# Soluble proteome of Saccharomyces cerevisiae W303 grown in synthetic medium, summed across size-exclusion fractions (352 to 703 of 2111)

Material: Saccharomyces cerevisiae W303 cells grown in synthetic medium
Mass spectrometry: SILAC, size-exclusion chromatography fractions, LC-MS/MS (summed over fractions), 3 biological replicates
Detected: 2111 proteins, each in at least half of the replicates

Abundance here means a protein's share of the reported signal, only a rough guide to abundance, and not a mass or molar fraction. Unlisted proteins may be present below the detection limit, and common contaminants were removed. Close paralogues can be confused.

NSR1 – Nuclear localization sequence-binding protein [320 ppm]
MXR1 – Peptide methionine sulfoxide reductase [320 ppm]
HYR1 – Glutathione peroxidase-like peroxiredoxin HYR1 [320 ppm]
SPT6 – Transcription elongation factor SPT6 [320 ppm]
BCY1 – cAMP-dependent protein kinase regulatory subunit [320 ppm]
YPR1 – Aldehyde reductase YPR1 [320 ppm]
RPN6 – 26S proteasome regulatory subunit RPN6 [320 ppm]
AAT2 – Aspartate aminotransferase, cytoplasmic [310 ppm]
RPL4B – Large ribosomal subunit protein uL4B [310 ppm]
PEP4 – Saccharopepsin [310 ppm]
TPS3 – Trehalose synthase complex regulatory subunit TPS3 [310 ppm]
RPT1 – 26S proteasome regulatory subunit 7 homolog [300 ppm]
CBF5 – H/ACA ribonucleoprotein complex subunit CBF5 [300 ppm]
RPS29A – Small ribosomal subunit protein uS14A [300 ppm]
CPR5 – Peptidyl-prolyl cis-trans isomerase D [300 ppm]
CMD1 – Calmodulin [300 ppm]
YHB1 – Flavohemoprotein [300 ppm]
KAR2 – Endoplasmic reticulum chaperone BiP [300 ppm]
FKS1 – 1,3-beta-glucan synthase component FKS1 [290 ppm]
NAP1 – Nucleosome assembly protein [290 ppm]
RPA135 – DNA-directed RNA polymerase I subunit RPA135 [290 ppm]
RPN7 – 26S proteasome regulatory subunit RPN7 [290 ppm]
SUP35 – Eukaryotic peptide chain release factor GTP-binding subunit [290 ppm]
RPB2 – DNA-directed RNA polymerase II subunit RPB2 [290 ppm]
RPT3 – 26S proteasome regulatory subunit 6B homolog [280 ppm]
ARO2 – Chorismate synthase ARO2 [280 ppm]
HCR1 – Eukaryotic translation initiation factor 3 subunit J [280 ppm]
BAT1 – Branched-chain-amino-acid aminotransferase, mitochondrial [280 ppm]
RPL24B – Large ribosomal subunit protein eL24B [280 ppm]
RPN10 – 26S proteasome regulatory subunit RPN10 [280 ppm]
MDN1 – Midasin [280 ppm]
ASF1 – Histone chaperone ASF1 [280 ppm]
GPP2 – Glycerol-1-phosphate phosphohydrolase 2 [280 ppm]
PUB1 – Nuclear and cytoplasmic polyadenylated RNA-binding protein PUB1 [280 ppm]
GPD1 – Glycerol-3-phosphate dehydrogenase [NAD(+)] 1 [280 ppm]
PDR16 – Phosphatidylinositol transfer protein PDR16 [270 ppm]
RPL26A – Large ribosomal subunit protein uL24A [270 ppm]
IKI3 – Elongator complex protein 1 [270 ppm]
GLK1 – Glucokinase-1 [270 ppm]
TIF4631 – Eukaryotic initiation factor 4F subunit p150 [270 ppm]
IDH2 – Isocitrate dehydrogenase [NAD] subunit 2, mitochondrial [270 ppm]
HSP10 – 10 kDa heat shock protein, mitochondrial [270 ppm]
GPX2 – Glutathione peroxidase-like peroxiredoxin 2 [260 ppm]
SOL3 – 6-phosphogluconolactonase 3 [260 ppm]
ATP2 – ATP synthase subunit beta, mitochondrial [260 ppm]
DUG1 – Cys-Gly metallodipeptidase DUG1 [260 ppm]
ALD3 – Aldehyde dehydrogenase [NAD(P)+] 2 [260 ppm]
LPD1 – Dihydrolipoyl dehydrogenase, mitochondrial [260 ppm]
PAN1 – Actin cytoskeleton-regulatory complex protein PAN1 [260 ppm]
ERG20 – Farnesyl pyrophosphate synthase [260 ppm]
RTC3 – Restriction of telomere capping protein 3 [260 ppm]
MCM3 – DNA replication licensing factor MCM3 [250 ppm]
YGR054W – Eukaryotic translation initiation factor 2A [250 ppm]
RPN9 – 26S proteasome regulatory subunit RPN9 [250 ppm]
GET3 – ATPase GET3 [250 ppm]
LEU4 – 2-isopropylmalate synthase [240 ppm]
FUR1 – Uracil phosphoribosyltransferase [240 ppm]
PRE8 – Proteasome subunit alpha type-2 [240 ppm]
RBG1 – Ribosome-interacting GTPase 1 [240 ppm]
PUP3 – Proteasome subunit beta type-3 [240 ppm]
ARP3 – Actin-related protein 3 [240 ppm]
DAK1 – Dihydroxyacetone kinase 1 [240 ppm]
FPR3 – Peptidyl-prolyl cis-trans isomerase [240 ppm]
SSD1 – Protein SSD1 [230 ppm]
RPC40 – DNA-directed RNA polymerases I and III subunit RPAC1 [230 ppm]
ECM33 – Cell wall protein ECM33 [230 ppm]
ILV2 – Acetolactate synthase catalytic subunit, mitochondrial [230 ppm]
TUP1 – General transcriptional corepressor TUP1 [230 ppm]
YPL225W – Protein PBDC1 homolog [230 ppm]
SEC24 – Protein transport protein SEC24 [230 ppm]
TIF35 – Eukaryotic translation initiation factor 3 subunit G [220 ppm]
PAA1 – Polyamine N-acetyltransferase 1 [220 ppm]
ADE1 – Phosphoribosylaminoimidazole-succinocarboxamide synthase [220 ppm]
UBP6 – Ubiquitin carboxyl-terminal hydrolase 6 [220 ppm]
TDH1 – Glyceraldehyde-3-phosphate dehydrogenase 1 [220 ppm]
IMD2 – Inosine-5'-monophosphate dehydrogenase 2 [220 ppm]
SLA2 – Protein SLA2 [220 ppm]
CDC3 – Cell division control protein 3 [220 ppm]
YMR226C – NADP-dependent 3-hydroxy acid dehydrogenase [220 ppm]
ASN1 – Asparagine synthetase [glutamine-hydrolyzing] 1 [220 ppm]
ADE2 – Phosphoribosylaminoimidazole carboxylase [210 ppm]
VMA10 – V-type proton ATPase subunit G [210 ppm]
PRE3 – Proteasome subunit beta type-1 [210 ppm]
SAC6 – Fimbrin [210 ppm]
HSP26 – Heat shock protein 26 [210 ppm]
RNR2 – Ribonucleoside-diphosphate reductase small chain 1 [210 ppm]
CPR6 – Peptidyl-prolyl cis-trans isomerase CPR6 [210 ppm]
ADH6 – NADP-dependent alcohol dehydrogenase 6 [210 ppm]
PHO3 – Constitutive acid phosphatase [210 ppm]
CPA1 – Carbamoyl phosphate synthase arginine-specific small chain [210 ppm]
HMF1 – Protein HMF1 [200 ppm]
SER1 – Phosphoserine aminotransferase [200 ppm]
PGM2 – Phosphoglucomutase 2 [200 ppm]
YNL134C – Uncharacterized protein YNL134C [200 ppm]
ALD4 – Potassium-activated aldehyde dehydrogenase, mitochondrial [200 ppm]
CRN1 – Coronin-like protein [200 ppm]
RPN3 – 26S proteasome regulatory subunit RPN3 [200 ppm]
YNK1 – Nucleoside diphosphate kinase [200 ppm]
YHR053C – CUP1-1-like protein [200 ppm]
ATP1 – ATP synthase subunit alpha, mitochondrial [200 ppm]
TUB2 – Tubulin beta chain [200 ppm]
CLC1 – Clathrin light chain [200 ppm]
TOM1 – E3 ubiquitin-protein ligase TOM1 [190 ppm]
RPT6 – 26S proteasome regulatory subunit 8 homolog [190 ppm]
SEC7 – ADP-ribosylation factor guanine nucleotide-exchange factor SEC7 [190 ppm]
LTP1 – Low molecular weight phosphotyrosine protein phosphatase [190 ppm]
RPS21A – Small ribosomal subunit protein eS21A [190 ppm]
HIS1 – ATP phosphoribosyltransferase [190 ppm]
RPN12 – 26S proteasome regulatory subunit RPN12 [190 ppm]
SAM4 – Homocysteine S-methyltransferase 2 [190 ppm]
RLI1 – Translation initiation factor RLI1 [190 ppm]
MYO2 – Myosin-2 [190 ppm]
GAR1 – H/ACA ribonucleoprotein complex subunit GAR1 [190 ppm]
UTP18 – U3 small nucleolar RNA-associated protein 18 [190 ppm]
END3 – Actin cytoskeleton-regulatory complex protein END3 [190 ppm]
ARC40 – Actin-related protein 2/3 complex subunit 1 [190 ppm]
LYS2 – L-2-aminoadipate reductase [190 ppm]
VMA7 – V-type proton ATPase subunit F [190 ppm]
HRI1 – Protein HRI1 [180 ppm]
REG1 – Resistance to glucose repression protein 1 [180 ppm]
WRS1 – Tryptophan--tRNA ligase, cytoplasmic [180 ppm]
YGP1 – Protein YGP1 [180 ppm]
ISW2 – ISWI chromatin-remodeling complex ATPase ISW2 [180 ppm]
SMT3 – Ubiquitin-like protein SMT3 [180 ppm]
GLC7 – Serine/threonine-protein phosphatase PP1-2 [180 ppm]
SPT5 – Transcription elongation factor SPT5 [180 ppm]
RVB1 – RuvB-like protein 1 [180 ppm]
RDL2 – Thiosulfate sulfurtransferase RDL2, mitochondrial [180 ppm]
URA6 – Uridylate kinase [180 ppm]
TMA7 – Translation machinery-associated protein 7 [180 ppm]
SEC28 – Coatomer subunit epsilon [180 ppm]
NCL1 – Multisite-specific tRNA:(cytosine-C(5))-methyltransferase [180 ppm]
ARG5,6 – Protein ARG5,6, mitochondrial [180 ppm]
POB3 – FACT complex subunit POB3 [180 ppm]
NAT1 – N-terminal acetyltransferase A complex subunit NAT1 [180 ppm]
LIA1 – Deoxyhypusine hydroxylase [180 ppm]
FRD1 – Fumarate reductase 1 [170 ppm]
MTC1 – Maintenance of telomere capping protein 1 [170 ppm]
UBC4 – Ubiquitin-conjugating enzyme E2 4 [170 ppm]
YRB1 – Ran-specific GTPase-activating protein 1 [170 ppm]
PRE2 – Proteasome subunit beta type-5 [170 ppm]
APE2 – Aminopeptidase 2, mitochondrial [170 ppm]
PRE9 – Proteasome subunit alpha type-3 [170 ppm]
RFA1 – Replication factor A protein 1 [170 ppm]
PRE4 – Proteasome subunit beta type-7 [170 ppm]
IDH1 – Isocitrate dehydrogenase [NAD] subunit 1, mitochondrial [170 ppm]
CIT1 – Citrate synthase, mitochondrial [170 ppm]
MMS2 – Ubiquitin-conjugating enzyme variant MMS2 [170 ppm]
KRE33 – RNA cytidine acetyltransferase [170 ppm]
CPS1 – Carboxypeptidase S [160 ppm]
TUB1 – Tubulin alpha-1 chain [160 ppm]
CHS5 – Chitin biosynthesis protein CHS5 [160 ppm]
YBR085C-A – Uncharacterized protein YBR085C-A [160 ppm]
SEC17 – Alpha-soluble NSF attachment protein [160 ppm]
URA7 – CTP synthase 1 [160 ppm]
TRP2 – Anthranilate synthase component 1 [160 ppm]
BBC1 – Myosin tail region-interacting protein MTI1 [160 ppm]
GLO2 – Hydroxyacylglutathione hydrolase, cytoplasmic isozyme [160 ppm]
GPH1 – Glycogen phosphorylase [160 ppm]
RPN5 – 26S proteasome regulatory subunit RPN5 [160 ppm]
NUG1 – Nuclear GTP-binding protein NUG1 [160 ppm]
PRC1 – Carboxypeptidase Y [160 ppm]
ASP1 – L-asparaginase 1 [160 ppm]
RET2 – Coatomer subunit delta [160 ppm]
LYS12 – Homoisocitrate dehydrogenase, mitochondrial [160 ppm]
GAS1 – 1,3-beta-glucanosyltransferase GAS1 [160 ppm]
ADE4 – Amidophosphoribosyltransferase [160 ppm]
RIM1 – Single-stranded DNA-binding protein RIM1, mitochondrial [160 ppm]
QNS1 – Glutamine-dependent NAD(+) synthetase [160 ppm]
UBP2 – Ubiquitin carboxyl-terminal hydrolase 2 [160 ppm]
NOP7 – Pescadillo homolog [150 ppm]
RVB2 – RuvB-like protein 2 [150 ppm]
NOP2 – 25S rRNA (cytosine(2870)-C(5))-methyltransferase [150 ppm]
LSC1 – Succinate--CoA ligase [ADP-forming] subunit alpha, mitochondrial [150 ppm]
SRP72 – Signal recognition particle subunit SRP72 [150 ppm]
PRE1 – Proteasome subunit beta type-4 [150 ppm]
IDI1 – Isopentenyl-diphosphate delta-isomerase [150 ppm]
MRT4 – Ribosome assembly factor MRT4 [150 ppm]
PRO2 – Gamma-glutamyl phosphate reductase [150 ppm]
DEF1 – RNA polymerase II degradation factor 1 [150 ppm]
TRX3 – Thioredoxin-3, mitochondrial [150 ppm]
KAP95 – Importin subunit beta-1 [150 ppm]
SHP1 – UBX domain-containing protein 1 [150 ppm]
RNR1 – Ribonucleoside-diphosphate reductase large chain 1 [150 ppm]
RPT4 – 26S proteasome subunit RPT4 [150 ppm]
DDR48 – Stress protein DDR48 [150 ppm]
ARP2 – Actin-related protein 2 [150 ppm]
RPN11 – Ubiquitin carboxyl-terminal hydrolase RPN11 [150 ppm]
TIF11 – Eukaryotic translation initiation factor 1A [150 ppm]
ARA1 – D-arabinose dehydrogenase [NAD(P)+] heavy chain [140 ppm]
STF2 – ATPase-stabilizing factor 15 kDa protein [140 ppm]
NPT1 – Nicotinate phosphoribosyltransferase [140 ppm]
TIF6 – Eukaryotic translation initiation factor 6 [140 ppm]
IDP1 – Isocitrate dehydrogenase [NADP], mitochondrial [140 ppm]
ABP140 – tRNA(Thr) (cytosine(32)-N(3))-methyltransferase [140 ppm]
AIP1 – Actin-interacting protein 1 [140 ppm]
CDC12 – Cell division control protein 12 [140 ppm]
NHP2 – H/ACA ribonucleoprotein complex subunit NHP2 [140 ppm]
RPB3 – DNA-directed RNA polymerase II subunit RPB3 [130 ppm]
HAS1 – ATP-dependent RNA helicase HAS1 [130 ppm]
ILV6 – Acetolactate synthase small subunit, mitochondrial [130 ppm]
GDI1 – Rab GDP-dissociation inhibitor [130 ppm]
RSE1 – Pre-mRNA-splicing factor RSE1 [130 ppm]
RPB8 – DNA-directed RNA polymerases I, II, and III subunit RPABC3 [130 ppm]
TRM3 – tRNA (guanosine(18)-2'-O)-methyltransferase [130 ppm]
GSY2 – Glycogen [starch] synthase isoform 2 [130 ppm]
MRH1 – Protein MRH1 [130 ppm]
UBC9 – SUMO-conjugating enzyme UBC9 [130 ppm]
RPB5 – DNA-directed RNA polymerases I, II, and III subunit RPABC1 [130 ppm]
HSP31 – Glutathione-independent glyoxalase HSP31 [130 ppm]
ERG6 – Sterol 24-C-methyltransferase ERG6 [130 ppm]
GAD1 – Glutamate decarboxylase [130 ppm]
PRP43 – Pre-mRNA-splicing factor ATP-dependent RNA helicase PRP43 [130 ppm]
YKL033W-A – Probable pseudouridine-5'-phosphatase YKL033W-A [130 ppm]
TUF1 – Elongation factor Tu, mitochondrial [130 ppm]
RPN13 – 26S proteasome regulatory subunit RPN13 [130 ppm]
CCS1 – Superoxide dismutase 1 copper chaperone [130 ppm]
BNA5 – Kynureninase [130 ppm]
PWP1 – Periodic tryptophan protein 1 [130 ppm]
DBP3 – ATP-dependent RNA helicase DBP3 [130 ppm]
LHP1 – La protein homolog [130 ppm]
ZWF1 – Glucose-6-phosphate 1-dehydrogenase [130 ppm]
HOM3 – Aspartokinase [130 ppm]
PST2 – Protoplast secreted protein 2 [130 ppm]
TUM1 – Thiosulfate sulfurtransferase TUM1 [130 ppm]
UTP8 – U3 small nucleolar RNA-associated protein 8 [120 ppm]
CDC10 – Cell division control protein 10 [120 ppm]
YNL162W [120 ppm]
MGE1 – GrpE protein homolog, mitochondrial [120 ppm]
SLA1 – Actin cytoskeleton-regulatory complex protein SLA1 [120 ppm]
HUB1 – Ubiquitin-like modifier HUB1 [120 ppm]
UBC5 – Ubiquitin-conjugating enzyme E2-16 kDa [120 ppm]
YKT6 – Synaptobrevin homolog YKT6 [120 ppm]
DSK2 – Ubiquitin domain-containing protein DSK2 [120 ppm]
ARG3 – Ornithine carbamoyltransferase [120 ppm]
MAP2 – Methionine aminopeptidase 2 [120 ppm]
SRP68 – Signal recognition particle subunit SRP68 [120 ppm]
RPC19 – DNA-directed RNA polymerases I and III subunit RPAC2 [120 ppm]
GRX5 – Monothiol glutaredoxin-5, mitochondrial [120 ppm]
YLR257W – Uncharacterized protein YLR257W [120 ppm]
RNQ1 – [PIN+] prion protein RNQ1 [120 ppm]
NUP2 – Nucleoporin NUP2 [120 ppm]
SWH1 – Oxysterol-binding protein homolog 1 [120 ppm]
VMA8 – V-type proton ATPase subunit D [120 ppm]
RRP12 – Ribosomal RNA-processing protein 12 [120 ppm]
CRP1 – Cruciform DNA-recognizing protein 1 [120 ppm]
NOG1 – Nucleolar GTP-binding protein 1 [120 ppm]
CTF4 – DNA polymerase alpha-binding protein [120 ppm]
CYC8 – General transcriptional corepressor CYC8 [120 ppm]
TPD3 – Protein phosphatase PP2A regulatory subunit A [120 ppm]
NMA111 – Pro-apoptotic serine protease NMA111 [120 ppm]
ADE17 – Bifunctional purine biosynthesis protein ADE17 [110 ppm]
GRE3 – NADPH-dependent aldose reductase GRE3 [110 ppm]
KGD1 – 2-oxoglutarate dehydrogenase, mitochondrial [110 ppm]
CCP1 – Cytochrome c peroxidase, mitochondrial [110 ppm]
ERB1 – Ribosome biogenesis protein ERB1 [110 ppm]
PDX3 – Pyridoxamine 5'-phosphate oxidase [110 ppm]
UTP9 – U3 small nucleolar RNA-associated protein 9 [110 ppm]
GCY1 – Glycerol 2-dehydrogenase (NADP(+)) [110 ppm]
CUE5 – Ubiquitin-binding protein CUE5 [110 ppm]
HIS7 – Imidazole glycerol phosphate synthase hisHF [110 ppm]
MDH1 – Malate dehydrogenase, mitochondrial [110 ppm]
SSE2 – Heat shock protein homolog SSE2 [110 ppm]
NAS6 – Probable 26S proteasome regulatory subunit p28 [110 ppm]
TPM2 – Tropomyosin-2 [110 ppm]
MVD1 – Diphosphomevalonate decarboxylase [110 ppm]
RBL2 – Tubulin-specific chaperone A [110 ppm]
RIB3 – 3,4-dihydroxy-2-butanone 4-phosphate synthase [110 ppm]
RET3 – Coatomer subunit zeta [110 ppm]
UTP22 – U3 small nucleolar RNA-associated protein 22 [110 ppm]
BOL2 – BolA-like protein 2 [110 ppm]
ARC35 – Actin-related protein 2/3 complex subunit 2 [110 ppm]
RAS2 – Ras-like protein 2 [110 ppm]
CDC37 – Hsp90 co-chaperone Cdc37 [100 ppm]
GCD1 – Translation initiation factor eIF2B subunit gamma [100 ppm]
RPE1 – Ribulose-phosphate 3-epimerase [100 ppm]
CRM1 – Exportin-1 [100 ppm]
SFB3 – SED5-binding protein 3 [100 ppm]
ZPR1 – Zinc finger chaperone ZPR1 [100 ppm]
ATX1 – Copper chaperone ATX1 [100 ppm]
PUP1 – Proteasome subunit beta type-2 [100 ppm]
SAR1 – Small COPII coat GTPase SAR1 [100 ppm]
HMO1 – High mobility group protein 1 [100 ppm]
ADE16 – Bifunctional purine biosynthesis protein ADE16 [100 ppm]
BDH1 – (R,R)-butanediol dehydrogenase [100 ppm]
ECM29 – Proteasome component ECM29 [99 ppm]
GCD6 – Translation initiation factor eIF2B subunit epsilon [99 ppm]
USO1 – Intracellular protein transport protein USO1 [99 ppm]
SEC16 – COPII coat assembly protein SEC16 [99 ppm]
YER134C – Putative magnesium-dependent phosphatase YER134C [98 ppm]
ADE13 – Adenylosuccinate lyase [98 ppm]
RSC8 – Chromatin structure-remodeling complex protein RSC8 [98 ppm]
ARC15 – Actin-related protein 2/3 complex subunit 5 [98 ppm]
RRB1 – Ribosome assembly protein RRB1 [98 ppm]
CIC1 – Proteasome-interacting protein CIC1 [97 ppm]
TY1A-OL – Transposon Ty1-OL Gag polyprotein [97 ppm]
NOP12 – Nucleolar protein 12 [97 ppm]
ARI1 – NADPH-dependent aldehyde reductase ARI1 [97 ppm]
FUM1 – Fumarate hydratase, mitochondrial [97 ppm]
APE4 – Aspartyl aminopeptidase 4 [96 ppm]
KES1 – Oxysterol-binding protein homolog 4 [95 ppm]
BLM10 – Proteasome activator BLM10 [95 ppm]
UBC1 – Ubiquitin-conjugating enzyme E2 1 [95 ppm]
GEA2 – ARF guanine-nucleotide exchange factor 2 [94 ppm]
EXG1 – Glucan 1,3-beta-glucosidase I/II [94 ppm]
THR1 – Homoserine kinase [93 ppm]
BGL2 – Glucan 1,3-beta-glucosidase [93 ppm]
VIP1 – Inositol hexakisphosphate and diphosphoinositol-pentakisphosphate kinase [93 ppm]
PUS7 – Multisubstrate pseudouridine synthase 7 [93 ppm]
LYS1 – Saccharopine dehydrogenase [NAD(+), L-lysine-forming] [93 ppm]
ADE12 – Adenylosuccinate synthetase [92 ppm]
RPB4 – DNA-directed RNA polymerase II subunit RPB4 [92 ppm]
RNA1 – Ran GTPase-activating protein 1 [92 ppm]
BMH2 – Protein BMH2 [92 ppm]
SRP1 – Importin subunit alpha [91 ppm]
SBA1 – Co-chaperone protein SBA1 [91 ppm]
SRM1 – Guanine nucleotide exchange factor SRM1 [91 ppm]
MYO5 – Myosin-5 [91 ppm]
GLR1 – Glutathione reductase [90 ppm]
TPA1 – Prolyl 3,4-dihydroxylase TPA1 [90 ppm]
GPD2 – Glycerol-3-phosphate dehydrogenase [NAD(+)] 2, mitochondrial [89 ppm]
TAF8 – Transcription initiation factor TFIID subunit 8 [89 ppm]
GCS1 – ADP-ribosylation factor GTPase-activating protein GCS1 [88 ppm]
RAD23 – UV excision repair protein RAD23 [88 ppm]
RPB10 – DNA-directed RNA polymerases I, II, and III subunit RPABC5 [87 ppm]
YML079W – Uncharacterized protein YML079W [87 ppm]
MET5 – Sulfite reductase [NADPH] subunit beta [86 ppm]
ARX1 – Probable metalloprotease ARX1 [86 ppm]
PPT1 – Serine/threonine-protein phosphatase T [85 ppm]
URA4 – Dihydroorotase [85 ppm]
WHI3 – Protein WHI3 [85 ppm]
SFM1 – Protein arginine N-methyltransferase SFM1 [84 ppm]
UTP20 – U3 small nucleolar RNA-associated protein 20 [84 ppm]
ARO3 – Phospho-2-dehydro-3-deoxyheptonate aldolase, phenylalanine-inhibited [84 ppm]
ESS1 – Peptidyl-prolyl cis-trans isomerase ESS1 [83 ppm]
CYC1 – Cytochrome c isoform 1 [83 ppm]
STO1 – Nuclear cap-binding protein complex subunit 1 [83 ppm]
UTP10 – U3 small nucleolar RNA-associated protein 10 [83 ppm]
TMA20 – Translation machinery-associated protein 20 [83 ppm]
DBP10 – ATP-dependent RNA helicase DBP10 [83 ppm]
NSP1 – Nucleoporin NSP1 [83 ppm]
PIN4 – RNA-binding protein PIN4 [82 ppm]
NAT5 – N-alpha-acetyltransferase NAT5 [82 ppm]
NIF3 – NGG1-interacting factor 3 [82 ppm]
FAA1 – Long-chain-fatty-acid--CoA ligase 1 [81 ppm]
MTR4 – ATP-dependent RNA helicase DOB1 [81 ppm]
PRS1 – Ribose-phosphate pyrophosphokinase 1 [81 ppm]
BRX1 – Ribosome biogenesis protein BRX1 [81 ppm]
TRP3 – Multifunctional tryptophan biosynthesis protein [80 ppm]
AMD1 – AMP deaminase [80 ppm]
POL30 – Proliferating cell nuclear antigen [79 ppm]
RPO26 – DNA-directed RNA polymerases I, II, and III subunit RPABC2 [79 ppm]